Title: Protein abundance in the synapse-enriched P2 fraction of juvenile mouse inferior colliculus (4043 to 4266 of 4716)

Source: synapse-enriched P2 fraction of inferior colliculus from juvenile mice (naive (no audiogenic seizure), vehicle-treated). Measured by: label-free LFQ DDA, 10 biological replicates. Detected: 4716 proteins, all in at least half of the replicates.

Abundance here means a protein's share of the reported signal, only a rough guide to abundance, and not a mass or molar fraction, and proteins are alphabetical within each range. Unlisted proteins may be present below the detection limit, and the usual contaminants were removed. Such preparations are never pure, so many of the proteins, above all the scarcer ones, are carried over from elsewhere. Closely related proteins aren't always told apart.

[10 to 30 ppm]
Symbol	Accession
5730455P16Rik	Q9CYI0
Abca3	Q8R420
Abcb10	Q9JI39
Abl2	Q4JIM5
Adcy1	O88444
Adprs	Q8CG72
Agt	P11859
Aif1	O70200
Aifm2	Q8BUE4
Akt1	P31750
Ankrd50	F7BE84
Ano10	Q8BH79
Apip	Q9WVQ5
Aprt	P08030
Arih1	Q9Z1K5
Arsg	Q3TYD4
Ascc3	E9PZJ8
Atp6v0a2	P15920
B3glct	Q8BHT6
Becn1	O88597
Bicd1	Q8BR07
Calcoco1	Q8CGU1
Carmil3	Q3UFQ8
Cars2	Q8BYM8
Cbl	P22682
Ccdc91	Q9D8L5
Cdc26	Q99JP4
Cdkal1	Q91WE6
Cfap20	Q8BTU1
Chn1	Q91V57
Clcc1	Q99LI2
Clns1a	Q61189
Cmc4	Q61908
Cntn3	Q07409
Col6a2	Q02788
Cpped1	Q8BFS6
Csk	P41241
Cspg4	Q8VHY0
Ctss	O70370
Cux1	P53564
D2hgdh	Q8CIM3
Dab2	P98078
Dcp1a	Q91YD3
Ddhd1	Q80YA3
Decr2	Q9WV68
Dgkh	D3YXJ0
Dgkz	Q80UP3
Dhps	Q3TXU5
Dhx57	Q6P5D3
Diablo	Q9JIQ3
Dock10	Q8BZN6
Dyrk1a	Q61214
Echdc2	Q3TLP5
Egfr	Q01279
Eif2b5	Q8CHW4
Elfn1	Q8C8T7
Elmod2	Q8BGF6
Elp4	Q9ER73
Eml4	Q3UMY5
Epb41l4b	Q9JMC8
Epha4	Q03137
Faim	Q9WUD8
Fam169a	Q5XG69
Fam234a	Q8C0Z1
Fam3c	Q91VU0
Fat2	Q5F226
Fbxo6	Q9QZN4
Fcho2	Q3UQN2
Flna	Q8BTM8
Fto	Q8BGW1
Gbf1	Q6DFZ1
Glipr2	Q9CYL5
Gmppa	Q922H4
Gnal	Q8CGK7
Golm2	Q6P2L7
Gopc	Q8BH60
Grm4	Q68EF4
Grp	Q8R1I2
Hars2	Q99KK9
Herc2	Q4U2R1
Htra1	Q9R118
Ilkap	Q8R0F6
Inpp5k	Q8C5L6
Itga3	Q62470
Itgb5	O70309
Itpk1	Q8BYN3
Jakmip3	Q5DTN8
Kcnb1	Q03717
Kcnc2	Q14B80
Kif1b	Q60575
Kifap3	P70188
Ksr1	Q61097
Lactb2	Q99KR3
Lage3	Q9CR70
Lias	Q99M04
Lmf1	Q3U3R4
Lrrn1	Q61809
Lrsam1	Q80ZI6
Lsm3	P62311
Luc7l	Q9CYI4
Lypd6	Q8BPP5
Lzic	Q8K3C3
Man2c1	Q91W89
Mars2	Q499X9
Mdga1	Q0PMG2
Mettl26	Q9DCS2
Mfge8	P21956
Mfn1	Q811U4
Mindy2	Q6PDI6
Mllt11	P97783
Mpdu1	E9PVP3
Mrc1	Q61830
Mrps16	Q9CPX7
Mtif3	Q9CZD5
Mtmr6	Q8VE11
Mtpap	Q9D0D3
Nanp	Q9CPT3
Nckap1l	Q8K1X4
Necab1	Q8BG18
Nell2	Q61220
Nmt2	O70311
Nqo1	Q64669
Nt5e	Q61503
Ntng2	Q8R4F1
Nubpl	Q9CWD8
Nucb2	P81117
P33monox	Q9DBN4
Pak1ip1	Q9DCE5
Panx1	Q9JIP4
Patj	Q63ZW7
Pex5	O09012
Pfkfb2	P70265
Phkb	Q7TSH2
Plcb3	P51432
Plxdc2	Q9DC11
Plxnb3	Q9QY40
Pofut2	Q8VHI3
Ppp2r2c	Q8BG02
Pptc7	Q6NVE9
Prkci	Q62074
Prrc2b	Q7TPM1
Psmd10	Q9Z2X2
Psmg1	Q9JK23
Ptprt	Q99M80
Pxk	Q8BX57
Qpct	Q9CYK2
Rab22a	P35285
Rab34	Q64008
Rabgef1	Q9JM13
Rasal2	E9PW37
Rimbp2	Q80U40
Rint1	Q8BZ36
Rnf157	Q3TEL6
Robo2	Q7TPD3
Rprd1b	Q9CSU0
Sarnp	Q9D1J3
Sash1	P59808
Sco2	Q8VCL2
Sema4b	Q62179
Serpini1	O35684
Sf3a1	Q8K4Z5
Sf3a3	Q9D554
Shank2	Q80Z38
Shc3	Q61120
Sidt1	Q6AXF6
Slc22a23	Q3UHH2
Slc25a40	Q8BGP6
Slc2a3	P32037
Smarcal1	Q8BJL0
Smc3	Q9CW03
Smim26	Q3V460
Smpdl3a	P70158
Snrk	Q8VDU5
Snrpa1	P57784
Snrpb2	Q9CQI7
Spats2	Q8K1N4
Spcs3	Q6ZWQ7
Spred1	Q924S8
Srgap1	Q91Z69
Srrm2	Q8BTI8
Srsf4	Q8VE97
Stac2	Q8R1B0
Stk16	O88697
Strbp	Q91WM1
Sugp2	Q8CH09
Sumo1	P63166
Tax1bp1	Q3UKC1
Tbc1d13	Q8R3D1
Tbcc	Q8VCN9
Tbk1	Q9WUN2
Tcof1	O08784
Tdrd3	Q91W18
Tgfbrap1	Q3UR70
Thumpd1	Q99J36
Tmcc3	Q8R310
Tmem169	Q8BG50
Tmem192	Q9CXT7
Tmem94	Q7TSH8
Tpd52l1	O54818
Tpmt	O55060
Trappc13	Q3TIR1
Trmu	Q9DAT5
Tsc22d4	D3YZZ4
Ttbk1	Q6PCN3
Ttpal	Q9D3D0
Tubg1	P83887
Txlna	Q6PAM1
Uap1	Q91YN5
Ubl7	Q91W67
Ubr2	Q6WKZ8
Unc5c	O08747
Upf2	A2AT37
Upf3b	Q3ULL6
Uprt	B1AVZ0
Uros	P51163
Usp20	Q8C6M1
Vip	P32648
Vma12	Q5SYH2
Vps37a	Q8CHS8
Vps9d1	Q8C190
Wwp2	Q9DBH0
Zcchc17	Q9ESX4
Zdhhc3	Q8R173
Znf385a	Q8VD12